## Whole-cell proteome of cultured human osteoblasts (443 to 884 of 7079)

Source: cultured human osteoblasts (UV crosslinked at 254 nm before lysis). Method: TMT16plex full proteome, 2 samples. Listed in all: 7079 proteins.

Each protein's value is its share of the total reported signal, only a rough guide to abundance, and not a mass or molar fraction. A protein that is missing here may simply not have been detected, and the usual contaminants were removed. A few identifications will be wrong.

443. RPS9 (40S ribosomal protein S9)	440 ppm
444. OGDH (2-oxoglutarate dehydrogenase complex component E1)	440 ppm
445. SVIL (Supervillin)	440 ppm
446. ATP6V1C1 (V-type proton ATPase subunit C 1)	440 ppm
447. RPL23 (Large ribosomal subunit protein uL14)	440 ppm
448. GSS (Glutathione synthetase)	440 ppm
449. IPO7 (Importin-7)	440 ppm
450. RTN4 (Reticulon-4)	440 ppm
451. PPP2R1A (Serine/threonine-protein phosphatase 2A 65 kDa regulatory subunit A alpha isoform)	440 ppm
452. PALM2AKAP2 (PALM2-AKAP2 fusion protein)	440 ppm
453. TFRC (Transferrin receptor protein 1)	440 ppm
454. MAGED2 (Melanoma-associated antigen D2)	440 ppm
455. EIF5A (Eukaryotic translation initiation factor 5A)	430 ppm
456. IDH3A (Isocitrate dehydrogenase [NAD] subunit alpha, mitochondrial)	430 ppm
457. ACADVL (Very long-chain specific acyl-CoA dehydrogenase, mitochondrial)	430 ppm
458. SARS1 (Serine--tRNA ligase, cytoplasmic)	430 ppm
459. LMAN2 (Vesicular integral-membrane protein VIP36)	430 ppm
460. PLOD3 (Multifunctional procollagen lysine hydroxylase and glycosyltransferase LH3)	430 ppm
461. CAPRIN1 (Caprin-1)	430 ppm
462. RPS19 (Small ribosomal subunit protein eS19)	430 ppm
463. UFL1 (E3 UFM1-protein ligase 1)	430 ppm
464. FTL (Ferritin light chain)	420 ppm
465. PRKAR1A (cAMP-dependent protein kinase type I-alpha regulatory subunit)	420 ppm
466. P3H1 (Prolyl 3-hydroxylase 1)	420 ppm
467. ASCC3 (Activating signal cointegrator 1 complex subunit 3)	420 ppm
468. SURF4 (Surfeit locus protein 4)	420 ppm
469. AP3D1 (AP-3 complex subunit delta-1)	420 ppm
470. KLC1 (Kinesin light chain 1)	420 ppm
471. YWHAH (14-3-3 protein eta)	420 ppm
472. RACK1 (Small ribosomal subunit protein RACK1)	420 ppm
473. TRIM25 (E3 ubiquitin/ISG15 ligase TRIM25)	420 ppm
474. RPL15 (Large ribosomal subunit protein eL15)	420 ppm
475. SMC3 (Structural maintenance of chromosomes protein 3)	420 ppm
476. TRIM28 (Transcription intermediary factor 1-beta)	420 ppm
477. SKIC3 (Superkiller complex protein 3)	420 ppm
478. RPS27A (Ubiquitin-ribosomal protein eS31 fusion protein)	420 ppm
479. PSMD3 (26S proteasome non-ATPase regulatory subunit 3)	420 ppm
480. CS (Citrate synthase)	420 ppm
481. VPS13C (Intermembrane lipid transfer protein VPS13C)	420 ppm
482. WARS1 (Tryptophan--tRNA ligase, cytoplasmic)	420 ppm
483. MCM7 (DNA replication licensing factor MCM7)	420 ppm
484. UBA6 (Ubiquitin-like modifier-activating enzyme 6)	410 ppm
485. SNX2 (Sorting nexin-2)	410 ppm
486. CRTAP (Cartilage-associated protein)	410 ppm
487. MCM5 (DNA replication licensing factor MCM5)	410 ppm
488. AP1M1 (AP-1 complex subunit mu-1)	410 ppm
489. PRRC1 (Protein PRRC1)	410 ppm
490. OXCT1 (Succinyl-CoA:3-ketoacid coenzyme A transferase 1, mitochondrial)	410 ppm
491. APMAP (Adipocyte plasma membrane-associated protein)	410 ppm
492. ATIC (Bifunctional purine biosynthesis protein ATIC)	410 ppm
493. LRPAP1 (Alpha-2-macroglobulin receptor-associated protein)	410 ppm
494. PAPSS2 (Bifunctional 3'-phosphoadenosine 5'-phosphosulfate synthase 2)	410 ppm
495. YWHAQ (14-3-3 protein theta)	410 ppm
496. IARS2 (Isoleucine--tRNA ligase, mitochondrial)	410 ppm
497. TUFM (Elongation factor Tu, mitochondrial)	410 ppm
498. TARS1 (Threonine--tRNA ligase 1, cytoplasmic)	410 ppm
499. RPL13 (Large ribosomal subunit protein eL13)	410 ppm
500. FAT1 (Protocadherin Fat 1)	410 ppm
501. CCDC88A (Girdin)	410 ppm
502. TMEM214 (Transmembrane protein 214)	400 ppm
503. FSCN1 (Fascin)	400 ppm
504. PREP (Prolyl endopeptidase)	400 ppm
505. AKR1A1 (Aldo-keto reductase family 1 member A1)	400 ppm
506. NDUFS1 (NADH-ubiquinone oxidoreductase 75 kDa subunit, mitochondrial)	400 ppm
507. AP1G1 (AP-1 complex subunit gamma-1)	400 ppm
508. COPS4 (COP9 signalosome complex subunit 4)	400 ppm
509. GLUD1 (Glutamate dehydrogenase 1, mitochondrial)	400 ppm
510. LGALS1 (Galectin-1)	400 ppm
511. PSMC4 (26S proteasome regulatory subunit 6B)	400 ppm
512. PFKL (ATP-dependent 6-phosphofructokinase, liver type)	400 ppm
513. CDC37 (Hsp90 co-chaperone Cdc37)	400 ppm
514. DIAPH1 (Protein diaphanous homolog 1)	400 ppm
515. ATP5PO (ATP synthase peripheral stalk subunit OSCP, mitochondrial)	400 ppm
516. PSMA6 (Proteasome subunit alpha type)	400 ppm
517. CDH11 (Cadherin-11)	400 ppm
518. ARPC4-TTLL3 (Actin-related protein 2/3 complex subunit 4)	400 ppm
519. CNOT1 (CCR4-NOT transcription complex subunit 1)	400 ppm
520. SH3GL1 (Endophilin-A2)	400 ppm
521. UNC45A (Protein unc-45 homolog A)	400 ppm
522. FNDC3B (Fibronectin type III domain-containing protein 3B)	400 ppm
523. GNS (N-acetylglucosamine-6-sulfatase)	400 ppm
524. APPL2 (DCC-interacting protein 13-beta)	400 ppm
525. KANK2 (KN motif and ankyrin repeat domain-containing protein 2)	400 ppm
526. ARMC9 (LisH domain-containing protein ARMC9)	400 ppm
527. NAA15 (N-alpha-acetyltransferase 15, NatA auxiliary subunit)	390 ppm
528. ESD (S-formylglutathione hydrolase)	390 ppm
529. SF3B1 (Splicing factor 3B subunit 1)	390 ppm
530. RPL11 (Large ribosomal subunit protein uL5)	390 ppm
531. NQO1 (NAD(P)H dehydrogenase [quinone] 1)	390 ppm
532. IDH1 (Isocitrate dehydrogenase [NADP] cytoplasmic)	390 ppm
533. RPL23A (60S ribosomal protein L23a)	390 ppm
534. GTF2I (General transcription factor II-I)	390 ppm
535. STOM (Stomatin)	390 ppm
536. RPS24 (40S ribosomal protein S24)	390 ppm
537. RPL6 (Large ribosomal subunit protein eL6)	390 ppm
538. VDAC2 (Non-selective voltage-gated ion channel VDAC2)	390 ppm
539. ROCK1 (Rho-associated protein kinase 1)	390 ppm
540. AHCY (Adenosylhomocysteinase)	390 ppm
541. DDX6 (Probable ATP-dependent RNA helicase DDX6)	390 ppm
542. ERAP1 (Endoplasmic reticulum aminopeptidase 1)	390 ppm
543. SNX9 (Sorting nexin)	390 ppm
544. DCN (Decorin)	390 ppm
545. TOP2B (DNA topoisomerase 2-beta)	390 ppm
546. TRIP11 (Thyroid receptor-interacting protein 11)	390 ppm
547. PHB1 (Prohibitin 1)	390 ppm
548. SMC1A (Structural maintenance of chromosomes protein 1A)	390 ppm
549. MYBBP1A (Myb-binding protein 1A)	390 ppm
550. ADAR (Double-stranded RNA-specific adenosine deaminase)	390 ppm
551. MAPK1 (Mitogen-activated protein kinase 1)	380 ppm
552. IARS (Isoleucine--tRNA ligase, cytoplasmic)	380 ppm
553. BGN (Biglycan)	380 ppm
554. LRRC59 (Leucine-rich repeat-containing protein 59)	380 ppm
555. TNS1 (Tensin-1)	380 ppm
556. PRDX1 (Peroxiredoxin-1)	380 ppm
557. PTPN23 (Tyrosine-protein phosphatase non-receptor type 23)	380 ppm
558. RDX (Radixin)	380 ppm
559. RPS17 (40S ribosomal protein S17)	380 ppm
560. TJP1 (Tight junction protein 1 (Zona occludens 1), isoform CRA_a)	380 ppm
561. MARS1 (Methionine--tRNA ligase, cytoplasmic)	380 ppm
562. SFXN3 (Sideroflexin)	380 ppm
563. IARS1 (Isoleucine--tRNA ligase, cytoplasmic)	380 ppm
564. TXNDC5 (Thioredoxin domain-containing protein 5)	380 ppm
565. VDAC3 (Non-selective voltage-gated ion channel VDAC3)	380 ppm
566. DDX17 (Probable ATP-dependent RNA helicase DDX17)	380 ppm
567. EMC1 (ER membrane protein complex subunit 1)	380 ppm
568. PSMC5 (26S proteasome regulatory subunit 8)	380 ppm
569. PPFIBP1 (Liprin-beta-1)	380 ppm
570. EIF3L (Eukaryotic translation initiation factor 3 subunit L)	370 ppm
571. GMPS (GMP synthase [glutamine-hydrolyzing])	370 ppm
572. EZR (Ezrin)	370 ppm
573. TMPO (Lamina-associated polypeptide 2, isoform alpha)	370 ppm
574. ATL3 (Atlastin-3)	370 ppm
575. HNRNPA3 (Heterogeneous nuclear ribonucleoprotein A3)	370 ppm
576. LGALS3 (Galectin-3)	370 ppm
577. TMX3 (Protein disulfide-isomerase TMX3)	370 ppm
578. LMF2 (Lipase maturation factor 2)	370 ppm
579. SEC23IP (SEC23-interacting protein)	370 ppm
580. LACTB (Serine beta-lactamase-like protein LACTB, mitochondrial)	370 ppm
581. DDX5 (Probable ATP-dependent RNA helicase DDX5)	370 ppm
582. PLOD2 (Procollagen-lysine,2-oxoglutarate 5-dioxygenase 2)	370 ppm
583. OAT (Ornithine aminotransferase, mitochondrial)	370 ppm
584. HNRNPA1 (Heterogeneous nuclear ribonucleoprotein A1)	370 ppm
585. PSME1 (Proteasome activator complex subunit 1)	370 ppm
586. HP1BP3 (Heterochromatin protein 1-binding protein 3)	370 ppm
587. ETFA (Electron transfer flavoprotein subunit alpha, mitochondrial)	370 ppm
588. PRKCSH (Glucosidase 2 subunit beta)	370 ppm
589. PEPD (Xaa-Pro dipeptidase)	370 ppm
590. PLCB3 (1-phosphatidylinositol 4,5-bisphosphate phosphodiesterase beta-3)	370 ppm
591. ERLIN2 (Erlin-2)	370 ppm
592. GALNT1 (Polypeptide N-acetylgalactosaminyltransferase 1)	370 ppm
593. AKAP9 (A-kinase anchor protein 9)	370 ppm
594. PNP (Purine nucleoside phosphorylase)	370 ppm
595. DOCK5 (Dedicator of cytokinesis protein 5)	370 ppm
596. SF3B2 (Splicing factor 3B subunit 2)	370 ppm
597. PAFAH1B1 (Platelet-activating factor acetylhydrolase IB subunit alpha)	370 ppm
598. MKI67 (Antigen KI-67)	370 ppm
599. VPS26A (Vacuolar protein sorting-associated protein 26A)	370 ppm
600. CUL4B (Cullin 4B, isoform CRA_e)	370 ppm
601. ATP6V1B2 (V-type proton ATPase subunit B, brain isoform)	370 ppm
602. ECHS1 (Enoyl-CoA hydratase, mitochondrial)	370 ppm
603. THRAP3 (Thyroid hormone receptor-associated protein 3)	360 ppm
604. EXOSC10 (Exosome complex component 10)	360 ppm
605. G3BP1 (Ras GTPase-activating protein-binding protein 1)	360 ppm
606. PDXDC1 (Pyridoxal-dependent decarboxylase domain-containing protein 1)	360 ppm
607. HARS1 (Histidine--tRNA ligase, cytoplasmic)	360 ppm
608. PDGFRB (Platelet-derived growth factor receptor beta)	360 ppm
609. HECTD1 (E3 ubiquitin-protein ligase HECTD1)	360 ppm
610. IGFBP7 (Insulin-like growth factor-binding protein 7)	360 ppm
611. NUP93 (Nuclear pore complex protein Nup93)	360 ppm
612. CYFIP1 (Cytoplasmic FMR1-interacting protein 1)	360 ppm
613. SDHB (Succinate dehydrogenase [ubiquinone] iron-sulfur subunit, mitochondrial)	360 ppm
614. ATP6V1H (V-type proton ATPase subunit H)	360 ppm
615. PSMA4 (Proteasome subunit alpha type-4)	360 ppm
616. STAT3 (Signal transducer and activator of transcription 3)	360 ppm
617. RABGAP1 (Rab GTPase-activating protein 1)	360 ppm
618. MANF (Mesencephalic astrocyte-derived neurotrophic factor)	360 ppm
619. CAV1 (Caveolin-1)	360 ppm
620. HSD17B12 (Very-long-chain 3-oxoacyl-CoA reductase)	360 ppm
621. ITGA5 (Integrin alpha-5)	360 ppm
622. CNP (2',3'-cyclic-nucleotide 3'-phosphodiesterase)	360 ppm
623. RNF213 (E3 ubiquitin-protein ligase RNF213)	360 ppm
624. CUL3 (Cullin-3)	360 ppm
625. SMC2 (Structural maintenance of chromosomes protein 2)	360 ppm
626. SUPT16H (FACT complex subunit SPT16)	360 ppm
627. PLAA (Phospholipase A-2-activating protein)	360 ppm
628. CSPG4 (Chondroitin sulfate proteoglycan 4)	360 ppm
629. VASN (Vasorin)	350 ppm
630. RPL8 (Large ribosomal subunit protein uL2)	350 ppm
631. COTL1 (Coactosin-like protein)	350 ppm
632. XRCC5 (X-ray repair cross-complementing protein 5)	350 ppm
633. ARFGAP3 (ADP-ribosylation factor GTPase-activating protein 3)	350 ppm
634. TLN2 (Talin-2)	350 ppm
635. AK3 (GTP:AMP phosphotransferase AK3, mitochondrial)	350 ppm
636. SUCLA2 (Succinate--CoA ligase [ADP-forming] subunit beta, mitochondrial)	350 ppm
637. NDUFV1 (NADH dehydrogenase (Ubiquinone) flavoprotein 1, 51kDa, isoform CRA_c)	350 ppm
638. PDLIM1 (PDZ and LIM domain protein 1)	350 ppm
639. MXRA8 (Matrix remodeling-associated protein 8)	350 ppm
640. EIF3E (Eukaryotic translation initiation factor 3 subunit E)	350 ppm
641. FAM120A (Constitutive coactivator of PPAR-gamma-like protein 1)	350 ppm
642. SRSF1 (Serine/arginine-rich-splicing factor 1)	350 ppm
643. EIF5 (Eukaryotic translation initiation factor 5)	350 ppm
644. TMEM43 (Transmembrane protein 43)	350 ppm
645. NEMF (Ribosome quality control complex subunit NEMF)	350 ppm
646. ABCF1 (ATP-binding cassette sub-family F member 1)	350 ppm
647. IDH2 (Isocitrate dehydrogenase [NADP], mitochondrial)	350 ppm
648. RPS20 (Small ribosomal subunit protein uS10)	350 ppm
649. RAB1A (Ras-related protein Rab-1A)	350 ppm
650. LMOD1 (Leiomodin-1)	340 ppm
651. DHX15 (ATP-dependent RNA helicase DHX15)	340 ppm
652. HEXB (Beta-hexosaminidase subunit beta)	340 ppm
653. GSTK1 (Glutathione S-transferase kappa 1)	340 ppm
654. STRAP (Serine-threonine kinase receptor-associated protein)	340 ppm
655. SCYL1 (N-terminal kinase-like protein)	340 ppm
656. COX4I1 (Cytochrome c oxidase subunit 4 isoform 1, mitochondrial)	340 ppm
657. IPO9 (Importin-9)	340 ppm
658. PA2G4 (Proliferation-associated protein 2G4)	340 ppm
659. RPL28 (Large ribosomal subunit protein eL28)	340 ppm
660. ESYT2 (Extended synaptotagmin-2)	340 ppm
661. PRDX4 (Peroxiredoxin-4)	340 ppm
662. GSTP1 (Glutathione S-transferase P)	340 ppm
663. SMCHD1 (Structural maintenance of chromosomes flexible hinge domain-containing protein 1)	340 ppm
664. MTDH (Protein LYRIC)	340 ppm
665. C4B_2 (Complement C4-B)	340 ppm
666. ZC3HAV1 (Zinc finger CCCH-type antiviral protein 1)	340 ppm
667. SLK (STE20-like serine/threonine-protein kinase)	340 ppm
668. AKR1B1 (Aldo-keto reductase family 1 member B1)	340 ppm
669. PLBD2 (Putative phospholipase B-like 2)	340 ppm
670. EPHX1 (Epoxide hydrolase 1)	340 ppm
671. ANXA7 (Annexin A7)	340 ppm
672. FUBP1 (Far upstream element-binding protein 1)	340 ppm
673. ARPC1A (Actin-related protein 2/3 complex subunit 1A)	340 ppm
674. WASHC5 (WASH complex subunit 5)	340 ppm
675. PSMB2 (Proteasome subunit beta type-2)	330 ppm
676. ETFB (Electron transfer flavoprotein subunit beta)	330 ppm
677. OLA1 (Obg-like ATPase 1)	330 ppm
678. CEP170 (Centrosomal protein of 170 kDa)	330 ppm
679. SRP68 (Signal recognition particle subunit SRP68)	330 ppm
680. CFL2 (Cofilin-2)	330 ppm
681. ALDH4A1 (Delta-1-pyrroline-5-carboxylate dehydrogenase, mitochondrial)	330 ppm
682. SEC13 (Protein SEC13 homolog)	330 ppm
683. PSMD5 (26S proteasome non-ATPase regulatory subunit 5)	330 ppm
684. NRP1 (Neuropilin-1)	330 ppm
685. COPG1 (Coatomer subunit gamma-1)	330 ppm
686. MCM3 (DNA replication licensing factor MCM3)	330 ppm
687. STT3A (Dolichyl-diphosphooligosaccharide--protein glycosyltransferase subunit STT3A)	330 ppm
688. RPS4Y1 (40S ribosomal protein S4, Y isoform 1)	330 ppm
689. LAMA4 (Laminin subunit alpha-4)	330 ppm
690. HNRNPL (Heterogeneous nuclear ribonucleoprotein L)	330 ppm
691. ALDH9A1 (4-trimethylaminobutyraldehyde dehydrogenase)	330 ppm
692. EPS8 (Epidermal growth factor receptor kinase substrate 8)	330 ppm
693. EIF2S3 (Eukaryotic translation initiation factor 2 subunit 3)	330 ppm
694. CAVIN3 (Caveolae-associated protein 3)	330 ppm
695. FHL1 (Four and a half LIM domains protein 1)	330 ppm
696. SRPRB (Signal recognition particle receptor subunit beta)	330 ppm
697. DDX3X (ATP-dependent RNA helicase DDX3X)	330 ppm
698. SMC4 (Structural maintenance of chromosomes protein 4)	330 ppm
699. ACACA (Acetyl-CoA carboxylase 1)	330 ppm
700. RALY (RNA-binding protein Raly)	330 ppm
701. SACM1L (Phosphatidylinositol-3-phosphatase SAC1)	330 ppm
702. RPL18A (Large ribosomal subunit protein eL20)	330 ppm
703. MAPRE1 (Microtubule-associated protein RP/EB family member 1)	330 ppm
704. PRMT1 (Protein arginine N-methyltransferase 1)	330 ppm
705. CZIB (CXXC motif containing zinc binding protein)	330 ppm
706. ERP44 (Endoplasmic reticulum resident protein 44)	320 ppm
707. SERBP1 (SERPINE1 mRNA-binding protein 1)	320 ppm
708. TIMP3 (Metalloproteinase inhibitor 3)	320 ppm
709. ENG (Endoglin)	320 ppm
710. ST13 (Hsc70-interacting protein)	320 ppm
711. LONP1 (Lon protease homolog, mitochondrial)	320 ppm
712. EXOC2 (Exocyst complex component 2)	320 ppm
713. PAK2 (Serine/threonine-protein kinase PAK 2)	320 ppm
714. DPP4 (Dipeptidyl peptidase 4)	320 ppm
715. NSUN2 (RNA cytosine C(5)-methyltransferase NSUN2)	320 ppm
716. VCAN (Versican core protein)	320 ppm
717. TMED2 (Transmembrane emp24 domain-containing protein 2)	320 ppm
718. TMED10 (Transmembrane emp24 domain-containing protein 10)	320 ppm
719. TCOF1 (Treacle protein)	320 ppm
720. TNPO1 (Transportin-1)	320 ppm
721. POLR2A (DNA-directed RNA polymerase subunit)	320 ppm
722. SPCS2 (Signal peptidase complex subunit 2)	320 ppm
723. GSTM3 (Glutathione S-transferase Mu 3)	310 ppm
724. VASP (Vasodilator-stimulated phosphoprotein)	310 ppm
725. MTREX (Exosome RNA helicase MTR4)	310 ppm
726. CHD4 (Chromodomain-helicase-DNA-binding protein 4)	310 ppm
727. AFG3L2 (Mitochondrial inner membrane m-AAA protease component AFG3L2)	310 ppm
728. EFL1 (Elongation factor-like GTPase 1)	310 ppm
729. MOV10 (Helicase MOV-10)	310 ppm
730. BZW2 (Basic leucine zipper and W2 domain-containing protein 2)	310 ppm
731. DNM2 (Dynamin-2)	310 ppm
732. HOOK3 (Protein Hook homolog 3)	310 ppm
733. NUP205 (Nuclear pore complex protein Nup205)	310 ppm
734. PAICS (Multifunctional protein ADE2)	310 ppm
735. EPB41L2 (Band 4.1-like protein 2)	310 ppm
736. FHOD1 (FH1/FH2 domain-containing protein 1)	310 ppm
737. SERPINB2 (Plasminogen activator inhibitor 2)	310 ppm
738. GSPT1 (Eukaryotic peptide chain release factor GTP-binding subunit ERF3A)	310 ppm
739. P4HA1 (Prolyl 4-hydroxylase subunit alpha-1)	310 ppm
740. FKBP3 (Peptidyl-prolyl cis-trans isomerase FKBP3)	310 ppm
741. RRM1 (Ribonucleoside-diphosphate reductase large subunit)	310 ppm
742. SWAP70 (Switch-associated protein 70)	310 ppm
743. SKIC2 (Superkiller complex protein 2)	310 ppm
744. ERC1 (ELKS/Rab6-interacting/CAST family member 1)	310 ppm
745. ABCE1 (ATP-binding cassette sub-family E member 1)	310 ppm
746. RAB10 (Ras-related protein Rab-10)	310 ppm
747. FLOT2 (Flotillin-2)	310 ppm
748. KHSRP (Far upstream element-binding protein 2)	310 ppm
749. RPS15A (Small ribosomal subunit protein uS8)	310 ppm
750. MCM2 (DNA replication licensing factor MCM2)	310 ppm
751. EXOC8 (Exocyst complex component 8)	310 ppm
752. EIF4A3 (Eukaryotic initiation factor 4A-III)	310 ppm
753. DLD (Dihydrolipoyl dehydrogenase, mitochondrial)	310 ppm
754. COX6C (Cytochrome c oxidase subunit 6C)	310 ppm
755. CLIC1 (Chloride intracellular channel protein 1)	310 ppm
756. ATP1B3 (Sodium/potassium-transporting ATPase subunit beta-3)	310 ppm
757. SF3A1 (Splicing factor 3A subunit 1)	300 ppm
758. RO60 (RNA-binding protein RO60)	300 ppm
759. HNRNPUL1 (Heterogeneous nuclear ribonucleoprotein U-like protein 1)	300 ppm
760. DDOST (Dolichyl-diphosphooligosaccharide--protein glycosyltransferase 48 kDa subunit)	300 ppm
761. DIS3 (Exosome complex exonuclease RRP44)	300 ppm
762. USP5 (Ubiquitin carboxyl-terminal hydrolase 5)	300 ppm
763. HCFC1 (Host cell factor 1)	300 ppm
764. NUDC (Nuclear migration protein nudC)	300 ppm
765. MYDGF (Myeloid-derived growth factor)	300 ppm
766. CDC5L (Cell division cycle 5-like protein)	300 ppm
767. SLC25A24 (Mitochondrial adenyl nucleotide antiporter SLC25A24)	300 ppm
768. GOLGA2 (Golgin subfamily A member 2)	300 ppm
769. MCM4 (DNA replication licensing factor MCM4)	300 ppm
770. SH3PXD2B (SH3 and PX domain-containing protein 2B)	300 ppm
771. TNKS1BP1 (182 kDa tankyrase-1-binding protein)	300 ppm
772. ABR (Active breakpoint cluster region-related protein)	300 ppm
773. RAB14 (Ras-related protein Rab-14)	300 ppm
774. PDHA1 (Pyruvate dehydrogenase E1 component subunit alpha, somatic form, mitochondrial)	300 ppm
775. DAB2 (Disabled homolog 2)	300 ppm
776. CCAR2 (Cell cycle and apoptosis regulator protein 2)	300 ppm
777. ENAH (Protein enabled homolog)	300 ppm
778. TOP2A (DNA topoisomerase 2-alpha)	300 ppm
779. RPA1 (Replication protein A 70 kDa DNA-binding subunit)	300 ppm
780. PDS5A (Sister chromatid cohesion protein PDS5 homolog A)	300 ppm
781. CAPG (Macrophage-capping protein)	300 ppm
782. HM13 (Signal peptide peptidase)	300 ppm
783. GBA (Glucosylceramidase)	300 ppm
784. ACSL4 (Long-chain-fatty-acid--CoA ligase 4)	300 ppm
785. LAMP1 (Lysosome-associated membrane glycoprotein 1)	300 ppm
786. EIF4H (Eukaryotic translation initiation factor 4H)	300 ppm
787. ARHGAP17 (Rho GTPase-activating protein 17)	300 ppm
788. ERBIN (Erbin)	300 ppm
789. ADD1 (Alpha-adducin)	300 ppm
790. PRMT5 (Protein arginine N-methyltransferase 5)	300 ppm
791. TRIO (Triple functional domain protein)	300 ppm
792. DOCK10 (Dedicator of cytokinesis protein 10)	300 ppm
793. RAB8A (Ras-related protein Rab-8A)	300 ppm
794. FUBP3 (Far upstream element-binding protein 3)	290 ppm
795. UCHL1 (Ubiquitin carboxyl-terminal hydrolase)	290 ppm
796. PDIA5 (Protein disulfide-isomerase A5)	290 ppm
797. HK2 (Hexokinase-2)	290 ppm
798. S100A11 (Protein S100-A11)	290 ppm
799. CUL5 (Cullin-5)	290 ppm
800. GSR (Glutathione reductase, mitochondrial)	290 ppm
801. PDHB (Pyruvate dehydrogenase E1 component subunit beta, mitochondrial)	290 ppm
802. NAPA (Alpha-soluble NSF attachment protein)	290 ppm
803. GAPVD1 (GTPase-activating protein and VPS9 domain-containing protein 1)	290 ppm
804. GPNMB (Transmembrane glycoprotein NMB)	290 ppm
805. TOP1 (DNA topoisomerase 1)	290 ppm
806. NUCB2 (Nucleobindin-2)	290 ppm
807. NPLOC4 (Nuclear protein localization protein 4 homolog)	290 ppm
808. TRAP1 (Heat shock protein 75 kDa, mitochondrial)	290 ppm
809. P4HA2 (Prolyl 4-hydroxylase subunit alpha-2)	290 ppm
810. MCM6 (DNA replication licensing factor MCM6)	290 ppm
811. APEH (Acylamino-acid-releasing enzyme)	290 ppm
812. PHGDH (D-3-phosphoglycerate dehydrogenase)	290 ppm
813. FARSB (Phenylalanine--tRNA ligase beta subunit)	290 ppm
814. RAN (GTP-binding nuclear protein Ran)	290 ppm
815. RAB23 (Ras-related protein Rab-23)	290 ppm
816. NAT10 (RNA cytidine acetyltransferase)	290 ppm
817. ACOT9 (Acyl-coenzyme A thioesterase 9, mitochondrial)	290 ppm
818. RAB2A (Ras-related protein Rab-2A)	290 ppm
819. NAGK (N-acetyl-D-glucosamine kinase)	290 ppm
820. REEP5 (Receptor expression-enhancing protein 5)	290 ppm
821. ARHGAP35 (Rho GTPase-activating protein 35)	290 ppm
822. FBLN1 (Fibulin-1)	290 ppm
823. EIF4G3 (Eukaryotic translation initiation factor 4 gamma 3)	290 ppm
824. ACTR1A (Alpha-centractin)	290 ppm
825. MAPK3 (Mitogen-activated protein kinase 3)	290 ppm
826. SPECC1L (Cytospin-A)	290 ppm
827. LSS (Lanosterol synthase)	280 ppm
828. GOT1 (Aspartate aminotransferase, cytoplasmic)	280 ppm
829. COMT (Catechol O-methyltransferase)	280 ppm
830. PSMD6 (26S proteasome non-ATPase regulatory subunit 6)	280 ppm
831. PARVA (Alpha-parvin)	280 ppm
832. ITGA3 (Integrin alpha-3)	280 ppm
833. GMDS (GDP-mannose 4,6 dehydratase)	280 ppm
834. FAM3C (Protein FAM3C)	280 ppm
835. RPS25 (Small ribosomal subunit protein eS25)	280 ppm
836. NLN (Neurolysin, mitochondrial)	280 ppm
837. FSTL1 (Follistatin-related protein 1)	280 ppm
838. SEC63 (Translocation protein SEC63 homolog)	280 ppm
839. CUL2 (Cullin-2)	280 ppm
840. IDE (Insulin-degrading enzyme)	280 ppm
841. RAP1GDS1 (Rap1 GTPase-GDP dissociation stimulator 1)	280 ppm
842. RPS13 (Small ribosomal subunit protein uS15)	280 ppm
843. KARS1 (Lysine--tRNA ligase)	280 ppm
844. DYNC1LI1 (Cytoplasmic dynein 1 light intermediate chain 1)	280 ppm
845. EIF3I (Eukaryotic translation initiation factor 3 subunit I)	280 ppm
846. NUP98 (Nuclear pore complex protein Nup98-Nup96)	280 ppm
847. PRDX6 (Peroxiredoxin-6)	280 ppm
848. RPL12 (Large ribosomal subunit protein uL11)	280 ppm
849. LXN (Latexin)	280 ppm
850. RRAS (Ras-related protein R-Ras)	280 ppm
851. DPYSL3 (Dihydropyrimidinase-related protein 3)	280 ppm
852. POSTN (Periostin)	280 ppm
853. RSU1 (Ras suppressor protein 1)	280 ppm
854. RPL18 (Large ribosomal subunit protein eL18)	280 ppm
855. PABPC1 (Polyadenylate-binding protein 1)	280 ppm
856. RAB18 (Ras-related protein Rab-18)	280 ppm
857. ARF4 (ADP-ribosylation factor 4)	280 ppm
858. CARS2 (Probable cysteine--tRNA ligase, mitochondrial)	280 ppm
859. ARPC3 (Actin-related protein 2/3 complex subunit 3)	280 ppm
860. PFKM (ATP-dependent 6-phosphofructokinase, muscle type)	280 ppm
861. UBTF (Nucleolar transcription factor 1)	280 ppm
862. UMPS (Uridine 5'-monophosphate synthase)	280 ppm
863. USP14 (Ubiquitin carboxyl-terminal hydrolase 14)	280 ppm
864. GNPDA1 (Glucosamine-6-phosphate deaminase 1)	270 ppm
865. EIF2AK2 (Interferon-induced, double-stranded RNA-activated protein kinase)	270 ppm
866. SBDS (Ribosome maturation protein SBDS)	270 ppm
867. ACBD3 (Golgi resident protein GCP60)	270 ppm
868. ADSS2 (Adenylosuccinate synthetase isozyme 2)	270 ppm
869. DCTN3 (Dynactin subunit 3)	270 ppm
870. RPL24 (Large ribosomal subunit protein eL24)	270 ppm
871. ATP5PB (ATP synthase peripheral stalk subunit b, mitochondrial)	270 ppm
872. RPL34 (Large ribosomal subunit protein eL34)	270 ppm
873. SRRT (Serrate RNA effector molecule homolog)	270 ppm
874. DLST (Dihydrolipoyllysine-residue succinyltransferase component of 2-oxoglutarate dehydrogenase complex, mitochondrial)	270 ppm
875. EEF1B2 (Elongation factor 1-beta)	270 ppm
876. ATXN2L (Ataxin-2-like protein)	270 ppm
877. FBN1 (Fibrillin-1)	270 ppm
878. NANS (N-acetylneuraminate-9-phosphate synthase)	270 ppm
879. POR (NADPH--cytochrome P450 reductase)	270 ppm
880. STMN1 (Stathmin)	270 ppm
881. DDX46 (Probable ATP-dependent RNA helicase DDX46)	270 ppm
882. GPS1 (COP9 signalosome complex subunit 1)	270 ppm
883. DLAT (Dihydrolipoyllysine-residue acetyltransferase component of pyruvate dehydrogenase complex, mitochondrial)	270 ppm
884. CD59 (CD59 glycoprotein)	270 ppm